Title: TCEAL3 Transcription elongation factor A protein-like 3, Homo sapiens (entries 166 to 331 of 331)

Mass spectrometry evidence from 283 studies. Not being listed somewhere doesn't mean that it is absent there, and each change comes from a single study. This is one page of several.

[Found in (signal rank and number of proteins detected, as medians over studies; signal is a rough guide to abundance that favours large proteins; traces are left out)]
* Ewing sarcoma xenograft tumors (Homo sapiens with Mus musculus)  #3400 of 5600 (1 study)
* aortic endothelial cells  #4200 of 8600 (1 study)
* TT cells  #4100 of 8100 (1 study)
* liver endothelial cells  #4200 of 8400 (1 study)
* prostate cancer cells  #4500 of 9600 (1 study)
* iPSC-derived microglia  #3700 of 6500 (1 study)
* brain endothelial cells  #4300 of 8500 (1 study)
* SEM cells  #4200 of 8100 (1 study)
* HUVEC  #4500 of 8900 (2 studies, 3900 to 5000)
* lung endothelial cells  #4400 of 8500 (1 study)
* blood neutrophils  #3200 of 4700 (2 studies, 3000 to 3400)
* HPNE cells  #3300 of 4900 (1 study)
* exocrine pancreas parenchyma  #3600 of 5900 (1 study)
* A375 cells  #3900 of 6800 (2 studies, 3600 to 4300)
* AML cells  #3700 of 6000 (1 study)
* THP-1 macrophages  #3500 of 5200 (4 studies, 2900 to 4600)
* bladder cancer cell lines  #3400 of 4900 (1 study)
* cardiac endothelial cells  #4500 of 8400 (1 study)
* HAP1 cells  #4400 of 8100 (4 studies, 3100 to 5200)
* hippocampal graft (Homo sapiens with Mus musculus)  #4300 of 7600 (1 study)
* blood outgrowth endothelial cells  #4500 of 8300 (1 study)
* monocyte-derived macrophages  #3500 of 5000 (2 studies, 3000 to 4000)
* brain microvascular endothelial cells  #4000 of 6500 (2 studies, 3300 to 4800)
* thoracic aorta  #4200 of 6800 (1 study)
* myocardium  #3900 of 6000 (1 study)
* BT-474 cells  #4600 of 8000 (2 studies, 3100 to 6000)
* iPSC-derived myoblasts  #3900 of 5700 (1 study)
* Ishikawa cells  #4200 of 6800 (1 study)
* stem cell-derived cerebral organoids  #3800 of 5600 (1 study)
* cultured adipocytes  #4000 of 6000 (1 study)
* PC-3 cells  #4300 of 6900 (3 studies, 2600 to 4400)
* SNU-423 cells  #4200 of 6600 (1 study)
* cholangiocytes  #4500 of 7500 (1 study)
* peripheral blood leukemia cells  #3800 of 5500 (1 study)
* giant cell tumor of bone cells  #4400 of 7000 (1 study)
* Jurkat cells  #4500 of 7500 (1 study)
* vertebra  #4000 of 5700 (1 study)
* GSC456 glioblastoma stem cells  #4400 of 7000 (1 study)
* U2OS cells  #5000 of 8700 (2 studies, 3700 to 6200)
* T-ALL cells  #4600 of 7500 (1 study)
* pancreas  #4200 of 6200 (1 study)
* IMR-90 cells  #4900 of 8500 (1 study)
* melanoma  #4600 of 7300 (3 studies, 2500 to 5000)
* HaCaT cells (Homo sapiens with Human alphaherpesvirus 1)  #4500 of 6600 (1 study)
* HEK293 cells  #5200 of 8500 (6 studies, 4000 to 6200)
* dermal microvascular endothelial cells  #4500 of 6500 (1 study)
* THP-1 macrophages (Homo sapiens with Vaccinia virus)  #4800 of 7200 (1 study)
* induced neurons  #5000 of 7600 (1 study)
* colorectal tumor  #5800 of 10000 (1 study)
* DLD-1 cells  #5600 of 9300 (2 studies, 5300 to 5900)
* Flp-In T-REx 293 cells  #5400 of 8300 (1 study)
* iPSC-derived cardiomyocytes  #5800 of 8800 (2 studies, 4100 to 7400)
* HEK293 Flp-In cells  #5700 of 8400 (1 study)
* 1321N1 cells  #7000 of 11000 (1 study)
* HEK293T cells  #6600 of 9600 (3 studies, 3000 to 6600)

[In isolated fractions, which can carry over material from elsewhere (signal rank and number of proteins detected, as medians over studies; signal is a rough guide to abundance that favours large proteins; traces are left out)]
* MDA-MB-231 cells, perchloric acid-soluble fraction  #110 of 540 (1 study)
* fibroblasts, cytosol (Homo sapiens with Murine respirovirus)  #1200 of 5900 (1 study)
* fibroblasts, cytosol  #1200 of 6100 (1 study)
* hippocampus, lysis buffer extract  #1200 of 4300 (1 study)
* retina, lysis buffer extract  #1300 of 4400 (1 study)

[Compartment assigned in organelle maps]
* cytosol (UniProt gives nucleus)  SGBS adipocytes, SGBS preadipocytes, A549 cells
* nucleus  NCI-H2009 cells

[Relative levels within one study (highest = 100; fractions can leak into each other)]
* thyroid cancer cells 100, central nervous system cancer cell lines 71, prostate cancer cell lines 69, urinary tract cancer cells 53, down to biliary tract cancer cell lines 8
* MCF7 cells 100, LCC2 cells 63, BT-549 cells 45, HCC1187 cells 36, down to HCC1937 cells 24
* MCF7 cells 100, HCC1143 cells 49, HCC1419 cells 49, MDA-MB-157 cells 42, down to SUM149PT cells 20
* MDA-MB-468 cells 100, MDA-MB-453 cells 86, MDA-MB-231 cells 80, BT-549 cells 71, down to SUM185PE cells 24
* NALM-16 cells 100, COG-LL-355h cells 95, COG-LL-402h cells 89, Kasumi-9 cells 87, down to TANOUE cells 5
* COR-L24 cells 100, TT cells 80, KYSE-270 cells 16, SU.86.86 cells 3
* PH5CH hepatocytes 100, SNU-387 cells 52, PLC/PRF/5 cells 23, Hep3B cells 3, down to Huh7 cells 1
* NCI-H2030 cells 100, NCI-H1975 cells 54, MCF7 cells 52, SK-MEL-147 cells 20, down to Jurkat cells 6
* PH5CH cells 100, PH5CM-LTb1 cells 68, PH5CH-LTm cells 52, SNU-387 cells 52, down to Huh7 cells 1

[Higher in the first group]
* human ASC/TERT1 adipose-derived mesenchymal stem cells carrying an empty vector | osteogenic induction for 14 days vs growth medium (day 0), mock control cells | 1.9x (n=3)
* human ASC/TERT1 adipose-derived mesenchymal stem cells carrying a control shRNA vector | osteogenic induction for 14 days vs growth medium (day 0), control shRNA cells | 2.4x (n=3)
* primary human brain astrocytes cultured from healthy cortical tissue | SARS-CoV-2 infection vs mock | 1.4x (n=3)
* human BT-549 breast cancer cells vs human MCF-10A breast epithelial cells | BT-549 triple-negative breast cancer cells vs non-tumorigenic MCF-10A cells | 3.4x (n=9)
* engineered cardiac microtissues from human embryonic stem cell-derived cardiomyocytes and fibroblasts | hESC-macrophage engraftment vs no macrophages, day 3 | 2.6x (n=7)
* 10-week cortical organoids differentiated from human induced pluripotent stem cells vs human induced pluripotent stem cells (UCLiOO017-A-1 line) | cortical organoids (IDMA medium) vs undifferentiated iPSCs | 6x (n=3)
* cultured human cells (FamC set) | Torin vs DMSO | 1.5x (n=4)
* human EW-3 Ewing sarcoma cells with doxycycline-inducible EWSR1-ERG shRNA | doxycycline-induced EWSR1-ERG knockdown vs untreated | 1.8x (n=3)
* patient-derived GNS166 glioma stem cells cultured as adherent neural stem cell cultures | 5 µM FRB44 vs untreated | 2x (n=4)
* patient-derived GNS166 glioma stem cells cultured as adherent neural stem cell cultures | 5 µM FRB56 vs untreated | 2.1x (n=4)
* human GSC456 glioblastoma stem cells | YRDC knockdown vs control knockdown, both in high threonine medium | 1.7x (n=4)
* human HEK293 cells | COX6B1 knockout vs wild type | 1.9x (n=3)
* human HEK293 cells | AOX expression in COX6B1 knockout vs COX6B1 knockout | 1.8x (n=3)
* human HEK293 cells | ATP5F1B knockout vs wild type | 3.5x (n=3)
* human iPSC-derived cells carrying doxycycline-inducible NGN2, cultured feeder-free | day 7 of neuronal induction vs undifferentiated iPSCs | 2.9x (n=3)
* human iPSC-derived cells carrying doxycycline-inducible NGN2, cultured feeder-free | day 14 of neuronal induction vs undifferentiated iPSCs | 4.5x (n=3)
* immortalized human KM155C25 skeletal muscle satellite cells | differentiation day 1 (24 h) vs proliferating myoblasts (day -1) | 1.4x (n=3)
* human LNCaP cells grown in charcoal-stripped serum medium | 10 nM R1881 vs ethanol vehicle | 2.1x (n=3)
* human MCF-7 breast cancer cells FACS-sorted from 3D spheroids | co-culture with neural progenitor cells vs spheroids alone | 4.6x (n=4)
* human MCF7 breast cancer cells | long-term estrogen-deprived (LTED) vs parental, both serum-starved and unstimulated | 1.5x (n=3)
* human MDA-MB-231 breast cancer cells vs human MCF-10A breast epithelial cells | MDA-MB-231 triple-negative breast cancer cells vs non-tumorigenic MCF-10A cells | 5.2x (n=9)
* hSYN1::dTomato-positive cells FACS-sorted from telencephalic organoids grown from human H9 dual reporter stem cells | day 120 vs day 40 in hSYN1::dTomato+ neurons | 1.9x (n=3)
* human high-grade serous ovarian cancer cells | BCL2 inhibitor (72 h) vs DMSO | 2.4x (n=3)
* human high-grade serous ovarian cancer cells | MEK inhibitor (72 h) vs DMSO | 2.3x (n=3)
* human PANC-1 pancreatic cancer cells | RMC-7977 (168 h) vs DMSO | 1.5x (n=3)
* human PaTu-8988T pancreatic cancer cells | 5 uM brequinar (24 h) vs DMSO | 2.1x (n=3)
* human SH-SY5Y neuroblastoma cells | differentiated vs undifferentiated, wild type | 2.1x (n=3)
* formalin-fixed paraffin-embedded soft tissue sarcoma tumours from patients | leiomyosarcoma vs undifferentiated pleomorphic sarcoma | 2.4x (n=10)
* formalin-fixed paraffin-embedded soft tissue sarcoma tumours from patients | synovial sarcoma vs undifferentiated pleomorphic sarcoma | 2.2x (n=8)
* human pluripotent stem cells differentiating into cerebral organoids | 8 days vs 0 min of differentiation | 1.4x (n=4)
* formalin-fixed paraffin-embedded testis biopsies from men with azoospermia | Sertoli cell only syndrome vs obstructive azoospermia with normal spermatogenesis | 3x (n=9)

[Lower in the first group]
* human 22Rv1 prostate cancer cells vs human RWPE-1 benign prostate epithelial cells | 22Rv1 prostate cancer cells vs benign RWPE-1 cells, both in MEM | 1.9x (n=3)
* adipocytes differentiated in culture from stromal vascular fraction cells of human subcutaneous adipose tissue | rosiglitazone vs solvent control | 3.9x (n=7)
* human HEK293T cells | MG132 vs DMSO in complete medium | 2.1x (n=4)
* human HEK293T cells | MG132 vs DMSO in cysteine-free medium | 2.1x (n=4)
* human HMC3 microglial cells | narciclasine (24 h) vs DMSO | 1.9x (n=3)
* human HMC3 microglial cells | Torin2 (24 h) vs DMSO | 2.3x (n=3)
* human induced pluripotent stem cells 201B7 vs human dermal fibroblasts HDF1388 in culture | iPSC 201B7 vs parental dermal fibroblasts | 2.9x (n=3)
* laser-microdissected inner epidermis (excluding stratum corneum) of human skin biopsies | lesional psoriasis skin vs healthy control skin | 1.6x (n=8)
* human iPSC-derived (KOLF2.1J) neurons differentiated for 21 days | HSV-1 (MOI 1, 5 days) vs mock infection | 2.2x (n=3)
* human LNCaP prostate cancer cells vs human RWPE-1 benign prostate epithelial cells | LNCaP prostate cancer cells vs benign RWPE-1 cells, both in MEM | 1.7x (n=3)
* WHO grade I meningioma tumour tissue from patients | formalin-fixed paraffin-embedded vs fresh frozen preservation | 1.8x (n=8)
* pancreatic cells differentiated in vitro from human embryonic stem cell line HUES8 | day 59 duct-like organoids vs day 13 pancreatic progenitors | 1.7x (n=3)
* laser-microdissected cells from formalin-fixed prostate tissue of a patient with signet ring cell carcinoma | signet ring carcinoma cells vs non-cancerous epithelial cells | 3.5x (n=3)
* full-thickness skin biopsies from leg wounds of healthy older adults | 2 days after wounding vs 1 day after wounding | 2.4x (n=14)
* full-thickness skin biopsies from leg wounds of healthy older adults | 7 days after wounding vs 1 day after wounding | 3.8x (n=14)
* human SKOV3 ovarian cancer cells | PIK3R2 siRNA vs nonspecific siRNA | 1.7x (n=3)
* human UM-Chor1 chordoma cells expressing Cas9 | TBXT-inhibiting DARPin D4 vs control DARPin E3_5, both with non-targeting sgRNA | 3.1x (n=3)
* human WERI-RB1 retinoblastoma cells | etoposide-resistant WERI-ETOR vs parental WERI-RB1 | 1.7x (n=5)

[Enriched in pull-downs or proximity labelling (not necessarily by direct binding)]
* streptavidin pull-downs of biotinylated proteins from human A375 melanoma cells expressing TurboID-HMGB2 vs streptavidin pull-downs of biotinylated proteins from human A375 melanoma cells expressing nuclear-localized TurboID | TurboID-HMGB2 pull-down vs nuclear-localized TurboID control | 2.6x (n=3)
* streptavidin pull-downs of biotinylated proteins from human MRC-5/hTERT lung fibroblasts expressing TurboID fusions | IRF9-TurboID vs TurboID-GFP, both with IFN-α2 for 20 min | 5.2x (n=3)
* streptavidin pull-downs of biotinylated proteins from human MRC-5/hTERT lung fibroblasts expressing TurboID fusions | IRF9-TurboID vs TurboID-GFP, both with IFN-α2 for 120 min | 12x (n=3)

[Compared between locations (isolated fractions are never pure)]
* Homo sapiens CD4+ T cells | nucleus vs cytosol, resting cells | 5.4x lower (n=3)
* Homo sapiens CD4+ T cells | membrane/organelle fraction vs cytosol, resting cells | 2.9x lower (n=3)
* cortical brain tissue of healthy adult humans | isolated cerebral vessels vs bulk cortical tissue | 11x lower (n=4)
* Homo sapiens | cultured fibroblasts vs cultured keratinocytes | 4.4x higher (n=5)
* Homo sapiens | HepG2 cells vs PH5CH hepatocytes | quantified only in PH5CH (n=3)
* Homo sapiens | hSYN1::dTomato+ neurons vs SOX2::EGFP+ progenitors at day 120 | 1.5x higher (n=3)
* Homo sapiens | ductal organoids vs exocrine tissue | 7x lower (n=2)

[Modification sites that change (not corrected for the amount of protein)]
* K47 acetylation (Q969E4): human HAP1 cells | HDAC3 knockout with catalytically inactive HDAC3 vs wild type | 2.3x lower (n=3)
* K99 acetylation (Q969E4): human HAP1 cells | HDAC3 knockout with catalytically inactive HDAC3 vs wild type | 1.7x lower (n=3)
* K99 acetylation (Q969E4): human JJN3 multiple myeloma cells | KANSL2 knockout vs wild type | 1.5x lower (n=4)
* S121 phosphorylation (Q969E4): human PANC-1 pancreatic carcinoma cells | vvDD-IL2 vaccinia virus infection vs mock | 1.4x lower (n=4)
* S121 phosphorylation (Q969E4): human RPE-1 retinal pigment epithelial cells | DYRK1A(WT)-SFB overexpression vs parental | 1.3x lower (n=4)
* S121 phosphorylation (Q969E4): human RPE-1 retinal pigment epithelial cells | kinase-dead DYRK1A(K188R)-SFB vs wild-type DYRK1A-SFB overexpression | 1.6x higher (n=4)
* S121 phosphorylation (Q969E4): differentiated human SGBS adipocytes at day 12 | 2 µM rosiglitazone vs solvent control | 3.5x lower (n=4)
* S121 phosphorylation (Q969E4): human pluripotent stem cells differentiating into cerebral organoids | 4 days vs 0 min of differentiation | 1.9x higher (n=4)
* S121 phosphorylation (Q969E4): human pluripotent stem cells differentiating into cerebral organoids | 8 days vs 0 min of differentiation | 2.4x higher (n=4)
* S125 phosphorylation (Q969E4): human MIA PaCa-2 pancreatic cancer cells grown in 3D ultra-low adherence culture | ARS-1620 (24 h) vs DMSO | 3.9x higher (n=3)
* S125 phosphorylation (Q969E4): human PANC-1 pancreatic carcinoma cells | vvDD-IL2 vaccinia virus infection vs mock | 1.5x higher (n=4)
* S125 phosphorylation (Q969E4): human RPE-1 retinal pigment epithelial cells | DYRK1A(WT)-SFB overexpression vs parental | 1.3x lower (n=4)
* S125 phosphorylation (Q969E4): human RPE-1 retinal pigment epithelial cells | kinase-dead DYRK1A(K188R)-SFB vs wild-type DYRK1A-SFB overexpression | 1.9x higher (n=4)
* S125 phosphorylation (Q969E4): human U251 glioblastoma cells | 10 µM ALGERNON (72 h) vs untreated | 1.8x lower (n=4)
* S135 phosphorylation (Q969E4): human cardiac myocytes (HCM) in culture | 10% serum (10 min) vs untreated | 1.9x higher (n=4)
* S135 phosphorylation (Q969E4): differentiated human SGBS adipocytes at day 12 | 2 µM rosiglitazone vs solvent control | 3x lower (n=4)
* S135 phosphorylation (Q969E4): differentiated human SGBS adipocytes at day 12 vs human SGBS preadipocytes | differentiated adipocytes (solvent) vs preadipocytes | 3.6x higher (n=4)
* S30 phosphorylation (Q969E4): human foreskin fibroblast HFF-1 cells | monkeypox virus infection (24 h) vs mock | 1.5x lower (n=5)
* S30 phosphorylation (Q969E4): human Jurkat T cells | activation for 6 h vs unstimulated | 2x lower (n=3)
* S30 phosphorylation (Q969E4): differentiated human SGBS adipocytes at day 12 | 2 µM rosiglitazone vs solvent control | 9x lower (n=4)
* S30 phosphorylation (Q969E4): human pluripotent stem cells differentiating into cerebral organoids | 4 days vs 0 min of differentiation | 1.8x higher (n=4)
* S30 phosphorylation (Q969E4): human pluripotent stem cells differentiating into cerebral organoids | 8 days vs 0 min of differentiation | 1.7x higher (n=4)
* S65 phosphorylation (Q969E4): human NCI-H358 lung cancer cells | MRTX1257 (24 h) vs DMSO | 1.5x higher (n=4)
* S65 phosphorylation (Q969E4): left ventricle myocardium of adult humans | advanced heart failure vs non-failing control | 1.8x higher (n=8)
* S65 phosphorylation (Q969E4): human foreskin fibroblast HFF-1 cells | monkeypox virus infection (24 h) vs mock | 1.6x higher (n=5)
* S65 phosphorylation (Q969E4): human MIA PaCa-2 pancreatic cancer cells | MRTX1257 (24 h) vs DMSO | 2.5x higher (n=4)
* S65 phosphorylation (Q969E4): human pancreatic ductal adenocarcinoma cells | copanlisib plus subasumstat (24 h) vs vehicle control (24 h) | 2x higher (n=3)
* S65 phosphorylation (Q969E4): differentiated human SGBS adipocytes at day 12 | 2 µM rosiglitazone vs solvent control | quantified only in solvent (n=4)
* S65 phosphorylation (Q969E4): human pluripotent stem cells differentiating into cerebral organoids | 4 days vs 0 min of differentiation | 1.6x higher (n=4)
* S65 phosphorylation (Q969E4): human pluripotent stem cells differentiating into cerebral organoids | 8 days vs 0 min of differentiation | 1.6x higher (n=4)
* S65 phosphorylation (Q969E4): human U251 glioblastoma cells | 10 µM L41 (72 h) vs untreated | 1.8x higher (n=4)
* S72 phosphorylation (Q969E4): human PANC-1 pancreatic carcinoma cells | vvDD-IL2 vaccinia virus infection vs mock | 1.3x higher (n=4)
* S72 phosphorylation (Q969E4): differentiated human SGBS adipocytes at day 12 | 2 µM rosiglitazone vs solvent control | 2.9x lower (n=4)
* S72 phosphorylation (Q969E4): differentiated human SGBS adipocytes at day 12 vs human SGBS preadipocytes | differentiated adipocytes (solvent) vs preadipocytes | 3.7x higher (n=4)
* S86 phosphorylation (Q969E4): differentiated human SGBS adipocytes at day 12 | 2 µM rosiglitazone vs solvent control | 2.5x lower (n=4)
* S86 phosphorylation (Q969E4): differentiated human SGBS adipocytes at day 12 vs human SGBS preadipocytes | differentiated adipocytes (solvent) vs preadipocytes | 2.7x higher (n=4)